Rattus norvegicus Cfp, Complement factor properdin [B0BNN4]

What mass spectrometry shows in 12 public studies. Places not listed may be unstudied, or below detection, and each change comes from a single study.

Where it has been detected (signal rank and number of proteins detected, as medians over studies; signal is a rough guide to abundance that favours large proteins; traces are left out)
• blood serum | rank 74 of 660 (2 studies, 39 to 110)
• blood plasma | rank 120 of 230 (1 study)
• NR8383 cells | rank 2500 of 6000 (1 study)
• thymus | rank 2400 of 3800 (1 study)
• right atrium | rank 3200 of 5700 (1 study)
• left atrium | rank 3300 of 5600 (1 study)
• neurointermediate lobe of pituitary | rank 3800 of 7400 (2 studies, 3200 to 4400)
• heart | rank 3100 of 4500 (2 studies, 2900 to 3200)
• right ventricle | rank 3400 of 5300 (1 study)
• left ventricle | rank 3400 of 5400 (1 study)

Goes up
• lung tissue of rats; 3 h after oleic acid vs before treatment: 4-fold (n=3)
• lung tissue of rats; 6 h after oleic acid vs before treatment: 3.8-fold (n=3)
• lung tissue of rats; 24 h after oleic acid vs before treatment: 1.8-fold (n=3)
• spinal cord of adult Sprague-Dawley rats; cryoapplication spinal cord injury site vs intact (15 h): 4.2-fold (n=2)

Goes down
• blood serum of adult rats; Walker 256 tumour-bearing vs healthy control, both sedentary: 2.3-fold (n=5)
• blood serum of adult rats; trained Walker 256 tumour-bearing vs healthy sedentary control: 2.5-fold (n=5)
• rat alveolar macrophage NR8383 cells; iE-DAP (24 h) vs untreated: 1.6-fold (n=4)